**HON4, At3g18035, Arabidopsis thaliana**

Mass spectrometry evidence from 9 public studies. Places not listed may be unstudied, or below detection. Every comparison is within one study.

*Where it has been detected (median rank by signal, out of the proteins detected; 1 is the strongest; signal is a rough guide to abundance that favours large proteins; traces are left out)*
seed	#2300 of 7800 (1 study)
seedling	#2300 of 5800 (3 studies, 1600 to 3100)

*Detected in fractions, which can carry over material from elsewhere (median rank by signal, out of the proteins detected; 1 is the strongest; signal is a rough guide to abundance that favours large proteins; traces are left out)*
leaf nuclei, nuclear extract	#33 of 1600 (1 study)
inflorescence, nuclei-enriched extract	#85 of 3200 (1 study)
seed, monosomes	#1800 of 6300 (1 study)

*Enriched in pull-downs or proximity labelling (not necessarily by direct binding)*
M1-linked tetraubiquitin pull-down vs monoubiquitin, in pull-downs from leaves of four-week-old Arabidopsis thaliana plants 24 h after inoculation with Pseudomonas syringae pv. maculicola ES4326: quantified only in M1 chains (n=3)
TurboID-ROP6 pull-down vs TurboID-YFP alone, both mock-treated, in streptavidin pull-downs from 7-day-old Arabidopsis thaliana seedlings expressing TurboID-Venus-ROP6 vs streptavidin pull-downs from 7-day-old Arabidopsis thaliana seedlings expressing TurboID-YFP: 7.7x (n=3)